Title: Major facilitator superfamily MFS_1 (Amuc_1424), Akkermansia muciniphila [B2UKX3]

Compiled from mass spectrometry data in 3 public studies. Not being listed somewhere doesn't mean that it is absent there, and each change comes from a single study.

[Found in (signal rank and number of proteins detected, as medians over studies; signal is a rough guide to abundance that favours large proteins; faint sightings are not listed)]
• cultured cells: no. 400 of 1100 (2 studies, 400 to 410)
• feces (Mus musculus with Bacteroides caecimuris with Akkermansia muciniphila): no. 2600 of 3900 (1 study)

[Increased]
• feces of gnotobiotic mice colonized with Bacteroides caecimuris; added Akkermansia muciniphila vs Bacteroides caecimuris alone, in control mice: quantified only in wild type, +Akkermansia (n=6)